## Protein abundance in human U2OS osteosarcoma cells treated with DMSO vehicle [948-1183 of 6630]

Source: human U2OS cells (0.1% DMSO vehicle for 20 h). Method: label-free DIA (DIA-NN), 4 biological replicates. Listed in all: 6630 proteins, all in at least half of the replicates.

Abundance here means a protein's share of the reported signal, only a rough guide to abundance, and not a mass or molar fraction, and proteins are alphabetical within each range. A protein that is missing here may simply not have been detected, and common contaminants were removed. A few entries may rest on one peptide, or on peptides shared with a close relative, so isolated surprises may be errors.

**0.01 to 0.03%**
ABCF1 (ATP-binding cassette sub-family F member 1) [Q8NE71]; ACOT7 (Cytosolic acyl coenzyme A thioester hydrolase) [O00154]; ACP1 (Low molecular weight phosphotyrosine protein phosphatase) [P24666]; ATE1 (Arginyl-tRNA--protein transferase 1) [O95260]; ATOX1 (Copper transport protein ATOX1) [O00244]; ATP2A2 (Sarcoplasmic/endoplasmic reticulum calcium ATPase 2) [P16615]; ATP5MF (ATP synthase F(0) complex subunit f, mitochondrial) [P56134]; ATP6V1B2 (V-type proton ATPase subunit B, brain isoform) [P21281]; ATP6V1E1 (V-type proton ATPase subunit E 1) [P36543]; ATXN2L (Ataxin-2-like protein) [Q8WWM7]; BAX (Apoptosis regulator BAX) [Q07812]; BLVRA (Biliverdin reductase A) [P53004].
BZW2 (eIF5-mimic protein 1) [Q9Y6E2]; CAT (Catalase) [P04040]; CCAR2 (Cell cycle and apoptosis regulator protein 2) [Q8N163]; CDK2 (Cyclin-dependent kinase 2) [P24941]; CDK5RAP3 (CDK5 regulatory subunit-associated protein 3) [Q96JB5]; CEP97 (Centrosomal protein of 97 kDa) [Q8IW35]; CHCHD2 (Coiled-coil-helix-coiled-coil-helix domain-containing protein 2) [Q9Y6H1]; CIAPIN1 (Anamorsin) [Q6FI81]; CMTR1 (Cap-specific mRNA (nucleoside-2'-O-)-methyltransferase 1) [Q8N1G2]; CNN1 (Calponin-1) [P51911]; CNPY2 (Protein canopy homolog 2) [Q9Y2B0]; COMMD4 (COMM domain-containing protein 4) [Q9H0A8].
COPS3 (COP9 signalosome complex subunit 3) [Q9UNS2]; CORO1B (Coronin-1B) [Q9BR76]; CORO1C (Coronin-1C) [Q9ULV4]; CPOX (Oxygen-dependent coproporphyrinogen-III oxidase, mitochondrial) [P36551]; CRKL (Crk-like protein) [P46109]; CRTAP (Cartilage-associated protein) [O75718]; CSRP2 (Cysteine and glycine-rich protein 2) [Q16527]; CTH (Cystathionine gamma-lyase) [P32929]; CUL2 (Cullin-2) [Q13617]; DCP1B (mRNA-decapping enzyme 1B) [Q8IZD4]; DCTN1 (Dynactin subunit 1) [Q14203]; DCTN3 (Dynactin subunit 3) [O75935].
DDAH2 (Putative hydrolase DDAH2) [O95865]; DDX17 (Probable ATP-dependent RNA helicase DDX17) [Q92841]; DDX18 (ATP-dependent RNA helicase DDX18) [Q9NVP1]; DDX46 (Probable ATP-dependent RNA helicase DDX46) [Q7L014]; DDX47 (Probable ATP-dependent RNA helicase DDX47) [Q9H0S4]; DDX6 (Probable ATP-dependent RNA helicase DDX6) [P26196]; DENR (Density-regulated protein) [O43583]; DERL1 (Derlin-1) [Q9BUN8]; DHCR24 (Delta(24)-sterol reductase) [Q15392]; DHRS7 (Dehydrogenase/reductase SDR family member 7) [Q9Y394]; DNAJB11 (DnaJ homolog subfamily B member 11) [Q9UBS4]; DNAJC3 (DnaJ homolog subfamily C member 3) [Q13217].
DNAJC7 (DnaJ homolog subfamily C member 7) [Q99615]; DNAJC9 (DnaJ homolog subfamily C member 9) [Q8WXX5]; DRAP1 (Dr1-associated corepressor) [Q14919]; DTD2 (D-aminoacyl-tRNA deacylase 2) [Q96FN9]; DYNC1I2 (Cytoplasmic dynein 1 intermediate chain 2) [Q13409]; DYSF (Dysferlin) [O75923]; EBP (3-beta-hydroxysteroid-Delta(8),Delta(7)-isomerase) [Q15125]; ECH1 (Delta(3,5)-Delta(2,4)-dienoyl-CoA isomerase, mitochondrial) [Q13011]; EFHD2 (EF-hand domain-containing protein D2) [Q96C19]; EHD1 (EH domain-containing protein 1) [Q9H4M9]; EIF2B1 (Translation initiation factor eIF2B subunit alpha) [Q14232]; EIF3G (Eukaryotic translation initiation factor 3 subunit G) [O75821].
EIF3M (Eukaryotic translation initiation factor 3 subunit M) [Q7L2H7]; EIF4A3 (Eukaryotic initiation factor 4A-III) [P38919]; EIF4G2 (Eukaryotic translation initiation factor 4 gamma 2) [P78344]; EMC1 (ER membrane protein complex subunit 1) [Q8N766]; ENSA (Alpha-endosulfine) [O43768]; EPHX1 (Epoxide hydrolase 1) [P07099]; ERGIC1 (Endoplasmic reticulum-Golgi intermediate compartment protein 1) [Q969X5]; FAH (Fumarylacetoacetase) [P16930]; FARSA (Phenylalanine--tRNA ligase alpha subunit) [Q9Y285]; FARSB (Phenylalanine--tRNA ligase beta subunit) [Q9NSD9]; GCN1 (Stalled ribosome sensor GCN1) [Q92616]; GFUS (GDP-L-fucose synthase) [Q13630].
GGH (Gamma-glutamyl hydrolase) [Q92820]; GLRX (Glutaredoxin-1) [P35754]; GLUD1 (Glutamate dehydrogenase 1, mitochondrial) [P00367]; GMFB (Glia maturation factor beta) [P60983]; GPS1 (COP9 signalosome complex subunit 1) [Q13098]; GPX8 (Probable glutathione peroxidase 8) [Q8TED1]; H1-1 (Histone H1.1) [Q02539]; HEBP1 (Heme-binding protein 1) [Q9NRV9]; HEBP2 (Heme-binding protein 2) [Q9Y5Z4]; HMGA1 (High mobility group protein HMG-I/HMG-Y) [P17096]; HNRNPAB (Heterogeneous nuclear ribonucleoprotein A/B) [Q99729]; HNRNPH3 (Heterogeneous nuclear ribonucleoprotein H3) [P31942].
HSD17B12 (Very-long-chain 3-oxoacyl-CoA reductase) [Q53GQ0]; HSP90AB4P (Putative heat shock protein HSP 90-beta 4) [Q58FF6]; IARS2 (Isoleucine--tRNA ligase, mitochondrial) [Q9NSE4]; IDH3B (Isocitrate dehydrogenase [NAD] subunit beta, mitochondrial) [O43837]; IKBIP (Inhibitor of nuclear factor kappa-B kinase-interacting protein) [Q70UQ0]; IMPA1 (Inositol monophosphatase 1) [P29218]; IPO5 (Importin-5) [O00410]; ITGAV (Integrin alpha-V) [P06756]; JAM3 (Junctional adhesion molecule C) [Q9BX67]; KIN (DNA/RNA-binding protein KIN17) [O60870]; LAP3 (Cytosol aminopeptidase) [P28838]; LIN7C (Protein lin-7 homolog C) [Q9NUP9].
LMF2 (Lipase maturation factor 2) [Q9BU23]; LOXL4 (Lysyl oxidase homolog 4) [Q96JB6]; LRPAP1 (Alpha-2-macroglobulin receptor-associated protein) [P30533]; LRRC40 (Leucine-rich repeat-containing protein 40) [Q9H9A6]; LSM3 (U6 snRNA-associated Sm-like protein LSm3) [P62310]; LSM4 (U6 snRNA-associated Sm-like protein LSm4) [Q9Y4Z0]; LSM6 (U6 snRNA-associated Sm-like protein LSm6) [P62312]; LSM8 (U6 snRNA-associated Sm-like protein LSm8) [O95777]; LYPLA1 (Acyl-protein thioesterase 1) [O75608]; M6PR (Cation-dependent mannose-6-phosphate receptor) [P20645]; MAIP1 (m-AAA protease-interacting protein 1, mitochondrial) [Q8WWC4]; MAP1B (Microtubule-associated protein 1B) [P46821].
MARS1 (Methionine--tRNA ligase, cytoplasmic) [P56192]; MESD (LRP chaperone MESD) [Q14696]; MLEC (Malectin) [Q14165]; MOB3A (MOB kinase activator 3A) [Q96BX8]; MOB4 (MOB-like protein phocein) [Q9Y3A3]; MOGS (Mannosyl-oligosaccharide glucosidase) [Q13724]; MSH2 (DNA mismatch repair protein Msh2) [P43246]; MTMR1 (Phosphatidylinositol-3-phosphate phosphatase MTMR1) [Q13613]; MYBBP1A (Myb-binding protein 1A) [Q9BQG0]; MYH10 (Myosin-10) [P35580]; MYO6 (Unconventional myosin-VI) [Q9UM54]; NAGK (N-acetyl-D-glucosamine kinase) [Q9UJ70].
NAPA (Alpha-soluble NSF attachment protein) [P54920]; NCAPH (Condensin complex subunit 2) [Q15003]; NCKAP1 (Nck-associated protein 1) [Q9Y2A7]; NDC80 (Kinetochore protein NDC80 homolog) [O14777]; NDUFV1 (NADH dehydrogenase [ubiquinone] flavoprotein 1, mitochondrial) [P49821]; NEDD8 (Ubiquitin-like protein NEDD8) [Q15843]; NEK7 (Serine/threonine-protein kinase Nek7) [Q8TDX7]; NENF (Neudesin) [Q9UMX5]; NNT (NAD(P) transhydrogenase, mitochondrial) [Q13423]; NOC2L (Nucleolar complex protein 2 homolog) [Q9Y3T9]; NPLOC4 (Nuclear protein localization protein 4 homolog) [Q8TAT6]; NPM3 (Nucleoplasmin-3) [O75607].
NSF (Vesicle-fusing ATPase) [P46459]; NSUN2 (RNA cytosine C(5)-methyltransferase NSUN2) [Q08J23]; NUCB2 (Nucleobindin-2) [P80303]; NUDCD2 (NudC domain-containing protein 2) [Q8WVJ2]; NUMA1 (Nuclear mitotic apparatus protein 1) [Q14980]; NUP155 (Nuclear pore complex protein Nup155) [O75694]; NUP93 (Nuclear pore complex protein Nup93) [Q8N1F7]; OCIAD1 (OCIA domain-containing protein 1) [Q9NX40]; P4HA1 (Prolyl 4-hydroxylase subunit alpha-1) [P13674]; PABPC4 (Polyadenylate-binding protein 4) [Q13310]; PAK2 (Serine/threonine-protein kinase PAK 2) [Q13177]; PALLD (Palladin) [Q8WX93].
PAPSS1 (Bifunctional 3'-phosphoadenosine 5'-phosphosulfate synthase 1) [O43252]; PARVA (Alpha-parvin) [Q9NVD7]; PDCD5 (Programmed cell death protein 5) [O14737]; PDHA1 (Pyruvate dehydrogenase E1 component subunit alpha, somatic form, mitochondrial) [P08559]; PDIA5 (Protein disulfide-isomerase A5) [Q14554]; PDS5B (Sister chromatid cohesion protein PDS5 homolog B) [Q9NTI5]; PFDN2 (Prefoldin subunit 2) [Q9UHV9]; PHF5A (PHD finger-like domain-containing protein 5A) [Q7RTV0]; PIN1 (Peptidyl-prolyl cis-trans isomerase NIMA-interacting 1) [Q13526]; PLOD3 (Multifunctional procollagen lysine hydroxylase and glycosyltransferase LH3) [O60568]; PMPCA (Mitochondrial-processing peptidase subunit alpha) [Q10713]; PNPT1 (Polyribonucleotide nucleotidyltransferase 1, mitochondrial) [Q8TCS8].
POLR1A (DNA-directed RNA polymerase I subunit RPA1) [O95602]; POP1 (Ribonucleases P/MRP protein subunit POP1) [Q99575]; PPT1 (Palmitoyl-protein thioesterase 1) [P50897]; PRDX4 (Peroxiredoxin-4) [Q13162]; PRKAA1 (5'-AMP-activated protein kinase catalytic subunit alpha-1) [Q13131]; PSAT1 (Phosphoserine aminotransferase) [Q9Y617]; PSMB3 (Proteasome subunit beta type-3) [P49720]; PSPC1 (Paraspeckle component 1) [Q8WXF1]; RAB11B (Ras-related protein Rab-11B) [Q15907]; RAB18 (Ras-related protein Rab-18) [Q9NP72]; RAB2A (Ras-related protein Rab-2A) [P61019]; RAE1 (mRNA export factor RAE1) [P78406].
RALY (RNA-binding protein Raly) [Q9UKM9]; RBBP4 (Histone-binding protein RBBP4) [Q09028]; RER1 (Protein RER1) [O15258]; RNMT (mRNA cap guanine-N(7) methyltransferase) [O43148]; RPA1 (Replication protein A 70 kDa DNA-binding subunit) [P27694]; RPL13A (Large ribosomal subunit protein uL13) [P40429]; RPL36AL (Ribosomal protein eL42-like) [Q969Q0]; RPS27A (Ubiquitin-ribosomal protein eS31 fusion protein) [P62979]; RPS27L (Ribosomal protein eS27-like) [Q71UM5]; RRM2B (Ribonucleoside-diphosphate reductase subunit M2 B) [Q7LG56]; RRP12 (RRP12-like protein) [Q5JTH9]; RSL1D1 (Ribosomal L1 domain-containing protein 1) [O76021].
RSU1 (Ras suppressor protein 1) [Q15404]; S100A13 (Protein S100-A13) [Q99584]; SAFB (Scaffold attachment factor B1) [Q15424]; SBDS (Ribosome maturation protein SBDS) [Q9Y3A5]; SCFD1 (Sec1 family domain-containing protein 1) [Q8WVM8]; SCRIB; SEC31A (Protein transport protein Sec31A) [O94979]; SF3A1 (Splicing factor 3A subunit 1) [Q15459]; SF3B1 (Splicing factor 3B subunit 1) [O75533]; SF3B3 (Splicing factor 3B subunit 3) [Q15393]; SF3B5 (Splicing factor 3B subunit 5) [Q9BWJ5]; SF3B6 (Splicing factor 3B subunit 6) [Q9Y3B4].
SGPL1 (Sphingosine-1-phosphate lyase 1) [O95470]; SHPRH (E3 ubiquitin-protein ligase SHPRH) [Q149N8]; SIPA1L1 (Signal-induced proliferation-associated 1-like protein 1) [O43166]; SLC25A6 (ADP/ATP translocase 3) [P12236]; SMC4 (Structural maintenance of chromosomes protein 4) [Q9NTJ3]; SNRPD3 (Small nuclear ribonucleoprotein Sm D3) [P62318]; SNRPE (Small nuclear ribonucleoprotein E) [P62304]; SNX3 (Sorting nexin-3) [O60493]; SNX6 (Sorting nexin-6) [Q9UNH7]; SORD (Sorbitol dehydrogenase) [Q00796]; SRP54 (Signal recognition particle subunit SRP54) [P61011]; SRPRB (Signal recognition particle receptor subunit beta) [Q9Y5M8].
SRRT (Serrate RNA effector molecule homolog) [Q9BXP5]; SRSF6 (Serine/arginine-rich splicing factor 6) [Q13247]; STXBP3 (Syntaxin-binding protein 3) [O00186]; SUCLG2 (Succinate--CoA ligase [GDP-forming] subunit beta, mitochondrial) [Q96I99]; SUMO1 (Small ubiquitin-related modifier 1) [P63165]; SUMO2 (Small ubiquitin-related modifier 2) [P61956]; SURF4 (Surfeit locus protein 4) [O15260]; TANC1 (Protein TANC1) [Q9C0D5]; TBC1D15 (TBC1 domain family member 15) [Q8TC07]; TCEA1 (Transcription elongation factor A protein 1) [P23193]; TCOF1 (Treacle protein) [Q13428]; TIAL1 (Nucleolysin TIAR) [Q01085].
TIMM9 (Mitochondrial import inner membrane translocase subunit Tim9) [Q9Y5J7]; TMED10 (Transmembrane emp24 domain-containing protein 10) [P49755]; TMX3 (Protein disulfide-isomerase TMX3) [Q96JJ7]; TOP1 (DNA topoisomerase 1) [P11387]; TPM2 (Tropomyosin beta chain) [P07951]; TRMT10C (tRNA methyltransferase 10 homolog C) [Q7L0Y3]; TUBB2A (Tubulin beta-2A chain) [Q13885]; TWF2 (Twinfilin-2) [Q6IBS0]; UBA6 (Ubiquitin-like modifier-activating enzyme 6) [A0AVT1]; UBAP2L (Ubiquitin-associated protein 2-like) [Q14157]; UBR7 (Putative E3 ubiquitin-protein ligase UBR7) [Q8N806]; USO1 (General vesicular transport factor p115) [O60763].
USP7 (Ubiquitin carboxyl-terminal hydrolase 7) [Q93009]; VDAC3 (Non-selective voltage-gated ion channel VDAC3) [Q9Y277]; WASF2 (Actin-binding protein WASF2) [Q9Y6W5]; WDR77 (Methylosome protein WDR77) [Q9BQA1]; XPC (DNA repair protein complementing XP-C cells) [Q01831]; ZMPSTE24 (CAAX prenyl protease 1 homolog) [O75844]; ZMYM4 (Zinc finger MYM-type protein 4) [Q5VZL5]; ZNF638 (Zinc finger protein 638) [Q14966].